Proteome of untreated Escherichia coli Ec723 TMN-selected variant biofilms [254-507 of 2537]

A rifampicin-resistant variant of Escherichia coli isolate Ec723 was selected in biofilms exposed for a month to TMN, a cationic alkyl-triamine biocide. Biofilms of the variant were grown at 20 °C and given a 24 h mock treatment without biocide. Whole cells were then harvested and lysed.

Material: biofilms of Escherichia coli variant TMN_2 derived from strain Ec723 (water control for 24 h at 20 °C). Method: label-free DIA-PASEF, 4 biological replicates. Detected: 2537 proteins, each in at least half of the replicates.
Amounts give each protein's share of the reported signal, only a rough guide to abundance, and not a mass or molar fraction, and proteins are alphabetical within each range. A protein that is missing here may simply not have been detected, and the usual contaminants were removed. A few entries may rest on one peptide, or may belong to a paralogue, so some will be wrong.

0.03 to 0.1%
Acetyl-coenzyme A carboxylase carboxyl transferase subunit beta (accD); Aconitate hydratase B (acnB); Multidrug efflux pump subunit AcrA (acrA); Acetyl-coenzyme A synthetase (acs); Probable acrylyl-CoA reductase AcuI (acuI); Aldehyde reductase Ahr (ahr); Alanine--tRNA ligase (alaS); Aldehyde dehydrogenase B (aldB); Adenine phosphoribosyltransferase (apt); 3-dehydroquinate synthase (aroB); Shikimate kinase 1 (aroK); Aspartate-semialdehyde dehydrogenase (asd); Asparagine synthetase B [glutamine-hydrolyzing] (asnB); Aspartate--tRNA ligase (aspS); N-succinylglutamate 5-semialdehyde dehydrogenase (astD); ATP synthase subunit b (atpF); ATP synthase subunit delta (atpH); Outer membrane protein assembly factor BamA (bamA); Outer membrane protein assembly factor BamB (bamB).
Outer membrane protein assembly factor BamD (bamD); Peroxiredoxin Bcp (bcp); Cyclic di-GMP-binding protein (bcsB); Outer membrane lipoprotein Blc (blc); Thioredoxin/glutathione peroxidase BtuE (btuE); Quinone reductase (chrR); ATP-dependent Clp protease ATP-binding subunit ClpA (clpA); ATP-dependent Clp protease ATP-binding subunit ClpX (clpX); CsgBAC operon transcriptional regulatory protein (csgD); Curli production assembly/transport component CsgG (csgG); Cold shock-like protein CspI (cspI); Cytochrome bd-I ubiquinol oxidase subunit 2 (cydB); Cytochrome bo(3) ubiquinol oxidase subunit 2 (cyoA); Cytochrome bo(3) ubiquinol oxidase subunit 1 (cyoB); 3'(2'),5'-bisphosphate nucleotidase CysQ (cysQ); Cysteine--tRNA ligase (cysS); D-alanyl-D-alanine carboxypeptidase DacA (dacA); D-alanyl-D-alanine carboxypeptidase DacC (dacC); 4-hydroxy-tetrahydrodipicolinate synthase (dapA).
2,3,4,5-tetrahydropyridine-2,6-dicarboxylate N-succinyltransferase (dapD); Dual-action ribosomal maturation protein DarP (darP); Inner membrane lipoprotein DcrB (dcrB); Probable D,D-dipeptide-binding periplasmic protein DdpA (ddpA); Periplasmic serine endoprotease DegP (degP); Periplasmic pH-dependent serine endoprotease DegQ (degQ); Thymidine phosphorylase (deoA); Purine nucleoside phosphorylase DeoD-type (deoD); GTPase Der (der); PEP-dependent dihydroxyacetone kinase, ADP-binding subunit DhaL (dhaL); Methylglyoxal reductase DkgA (dkgA); Chaperone protein DnaJ (dnaJ); Outer membrane lipoprotein DolP (dolP); DNA protection during starvation protein (dps); Thiol:disulfide interchange protein DsbA (dsbA); Entericidin B (ecnB); Iron uptake system component EfeO (efeO); Glyoxalase ElbB (elbB); Probable GTP-binding protein EngB (engB).
3-hydroxydecanoyl-[acyl-carrier-protein] dehydratase (fabA); Beta-ketoacyl-[acyl-carrier-protein] synthase III (fabH); Long-chain fatty acid transport protein (fadL); Fatty acid metabolism regulator protein (fadR); Fructose-bisphosphate aldolase class 1 (fbaB); Fructose-1,6-bisphosphatase class 1 (fbp); Dihydrofolate reductase (folA); Fumarate reductase flavoprotein subunit (frdA); Fumarate reductase iron-sulfur subunit (frdB); Aminomethyltransferase (gcvT); Glutathione hydrolase proenzyme (ggt); Glutarate 2-hydroxylase (glaH); Malate synthase G (glcB); Glycerol dehydrogenase (gldA); Glutamine--fructose-6-phosphate aminotransferase [isomerizing] (glmS); Bifunctional protein GlmU (glmU); Glutamine transport ATP-binding protein GlnQ (glnQ); Glycerol kinase (glpK); Glutamate--tRNA ligase (gltX).
Glycine--tRNA ligase beta subunit (glyS); GDP-mannose 4,6-dehydratase (gmd); D-glycero-beta-D-manno-heptose-1,7-bisphosphate 7-phosphatase (gmhB); Protein GnsB (gnsB); 2,3-bisphosphoglycerate-independent phosphoglycerate mutase (gpmI); Transcription elongation factor GreA (greA); Protein GrpE (grpE); Glutaredoxin 2 (grxB); GMP synthase [glutamine-hydrolyzing] (guaA); GMP reductase (guaC); DNA gyrase subunit A (gyrA); DNA gyrase subunit B (gyrB); Protein/nucleic acid deglycase 1 (hchA); Glutamate-1-semialdehyde 2,1-aminomutase (hemL); Protein HemX (hemX); Modulator of FtsH protease HflK (hflK); RNA-binding protein Hfq (hfq); Purine nucleoside phosphoramidase (hinT); Histidine--tRNA ligase (hisS).
ADP-L-glycero-D-manno-heptose-6-epimerase (hldD); Bifunctional protein HldE (hldE); ATP-dependent protease subunit HslV (hslV); Chaperone protein HtpG (htpG); Isoleucine--tRNA ligase (ileS); Acetolactate synthase isozyme 3 small subunit (ilvH); Translation initiation factor IF-1 (infA); Cysteine desulfurase IscS (iscS); Iron-sulfur cluster assembly scaffold protein IscU (iscU); Catalase HPII (katE); 3-deoxy-manno-octulosonate cytidylyltransferase (kdsB); Maltoporin (lamB); Elongation factor 4 (lepA); Signal peptidase I (lepB); Leucine--tRNA ligase (leuS); Outer-membrane lipoprotein carrier protein (lolA); Outer-membrane lipoprotein LolB (lolB); Lipopolysaccharide export system protein LptA (lptA); Acyl-[acyl-carrier-protein]--UDP-N-acetylglucosamine O-acyltransferase (lpxA).
Mannose-6-phosphate isomerase (manA); PTS system mannose-specific EIIC component (manY); Macrodomain Ori protein (maoP); Methionine aminopeptidase (map); 1,4-dihydroxy-2-naphthoyl-CoA synthase (menB); Methionine--tRNA ligase (metG); Methionine synthase (metH); D-methionine-binding lipoprotein MetQ (metQ); Intermembrane phospholipid transport system binding protein MlaC (mlaC); Molybdate-binding protein ModA (modA); Molybdopterin adenylyltransferase (mog); PTS system mannitol-specific EIICBA component (mtlA); 5'-methylthioadenosine/S-adenosylhomocysteine nucleosidase (mtnN); UDP-N-acetylglucosamine 1-carboxyvinyltransferase (murA); PTS system N-acetylglucosamine-specific EIICBA component (nagE); Respiratory nitrate reductase 2 beta chain (narY); Respiratory nitrate reductase 2 alpha chain (narZ); Ribonucleoside-diphosphate reductase 1 subunit alpha (nrdA); Ribonucleoside-diphosphate reductase 1 subunit beta (nrdB).
NADH-quinone oxidoreductase subunit A (nuoA); NADH-quinone oxidoreductase subunit C/D (nuoC); NADH-quinone oxidoreductase subunit G (nuoG); NADH-quinone oxidoreductase subunit H (nuoH); NADH-quinone oxidoreductase subunit I (nuoI); DNA-binding dual transcriptional regulator OmpR (ompR); Peroxiredoxin OsmC (osmC); Peptidoglycan-associated lipoprotein (pal); 3-methyl-2-oxobutanoate hydroxymethyltransferase (panB); Pantothenate synthetase (panC); Gamma-aminobutyraldehyde dehydrogenase (patD); Pyridoxine 4-dehydrogenase (pdxI); Peptidase B (pepB); Aminopeptidase N (pepN); Xaa-Pro dipeptidase (pepQ); Glucose-6-phosphate isomerase (pgi); 6-phosphogluconolactonase (pgl); Phosphoglucomutase (pgm); Phenylalanine--tRNA ligase alpha subunit (pheS).
Phenylalanine--tRNA ligase beta subunit (pheT); Transcriptional regulatory protein PhoP (phoP); Phosphoenolpyruvate carboxylase (ppc); Periplasmic chaperone PpiD (ppiD); Phosphoenolpyruvate synthase (ppsA); Tail-specific protease (prc); Peptide chain release factor RF2 (prfB); Peptide chain release factor RF3 (prfC); Oligopeptidase A (prlC); Ribosomal protein uL3 glutamine methyltransferase (prmB); RNA chaperone ProQ (proQ); Proline--tRNA ligase (proS); Phosphate-binding protein PstS (pstS); PTS system glucose-specific EIICB component (ptsG); Phosphocarrier protein HPr (ptsH); Adenylosuccinate lyase (purB); N5-carboxyaminoimidazole ribonucleotide mutase (purE); N5-carboxyaminoimidazole ribonucleotide synthase (purK); Phosphoribosylformylglycinamidine synthase (purL).
Phosphoribosylformylglycinamidine cyclo-ligase (purM); Formate-dependent phosphoribosylglycinamide formyltransferase (purT); Bifunctional protein PutA (putA); Aspartate carbamoyltransferase catalytic subunit (pyrB); Dihydroorotase (pyrC); Dihydroorotate dehydrogenase (quinone) (pyrD); Orotate phosphoribosyltransferase (pyrE); Aspartate carbamoyltransferase regulatory chain (pyrI); Quinone oxidoreductase 1 (qorA); 30S ribosome-binding factor (rbfA); Transcriptional regulatory protein RcsB (rcsB); dITP/XTP pyrophosphatase (rdgB); ATP-dependent RNA helicase RhlB (rhlB); 3,4-dihydroxy-2-butanone 4-phosphate synthase (ribB); Dual-specificity RNA methyltransferase RlmN (rlmN); Ribosomal large subunit pseudouridine synthase B (rluB); Ribosome modulation factor (rmf); Ribonuclease E (rne); Ribose-5-phosphate isomerase A (rpiA).
Large ribosomal subunit protein bL20 (rplT); Large ribosomal subunit protein uL23 (rplW); Large ribosomal subunit protein uL29 (rpmC); Large ribosomal subunit protein bL31 (rpmE); Large ribosomal subunit protein bL34 (rpmH); RNA polymerase sigma factor RpoD (rpoD); Ribosomal RNA small subunit methyltransferase C (rsmC); Protein translocase subunit SecD (secD); Protein translocase subunit SecF (secF); Negative modulator of initiation of replication (seqA); D-3-phosphoglycerate dehydrogenase (serA); Phosphoserine aminotransferase (serC); Serine--tRNA ligase (serS); Phosphohistidine phosphatase SixA (sixA); FKBP-type peptidyl-prolyl cis-trans isomerase SlyD (slyD); Biosynthetic arginine decarboxylase (speA); Periplasmic chaperone Spy (spy); ATP-dependent RNA helicase SrmB (srmB); Nus factor SuhB (suhB).
Chaperone SurA (surA); Transaldolase A (talA); Transketolase 2 (tktB); Tryptophan synthase beta chain (trpB); Tryptophan--tRNA ligase (trpS); Aromatic-amino-acid aminotransferase (tyrB); Uridine phosphorylase (udp); Universal stress protein E (uspE); Valine--tRNA ligase (valS); 1-deoxyxylulose-5-phosphate synthase YajO (yajO); Uncharacterized protein YbaA (ybaA); UPF0250 protein YbeD (ybeD); Uncharacterized lipoprotein YbjP (ybjP); Ribosomal protein S12 methylthiotransferase accessory factor YcaO (ycaO); Uncharacterized protein YccU (yccU); Chaperone protein YcdY (ycdY); 7-methyl-GTP pyrophosphatase (yceF); Protein YceI (yceI); UPF0227 protein YcfP (ycfP).
Protein YciF (yciF); Protein YciN (yciN); Uncharacterized protein YciO (yciO); Protein YdgA (ydgA); Oxidoreductase YdhF (ydhF); Putative glucose-6-phosphate 1-epimerase (yeaD); Uncharacterized protein YebY (yebY); Isochorismatase family protein YecD (yecD); Uncharacterized protein YgaM (ygaM); Uncharacterized protein YggE (yggE); Probable Fe(2+)-trafficking protein (yggX); Putative amino-acid ABC transporter-binding protein YhdW (yhdW); Uncharacterized GST-like protein YibF (yibF); Uncharacterized protein YibN (yibN); Endoribonuclease YicC (yicC); Uncharacterized protein YjbR (yjbR); Inner membrane protein YjcH (yjcH); Protein YjdM (yjdM); Probable L,D-transpeptidase YnhG (ynhG).
Probable ketoamine kinase YniA (yniA); Thiosulfate sulfurtransferase YnjE (ynjE); Uncharacterized protein YoaC (yoaC); Protein YrdA (yrdA); Galactofuranose-binding protein YtfQ (ytfQ); Z-ring associated protein G (zapG); Glucose-6-phosphate 1-dehydrogenase (zwf).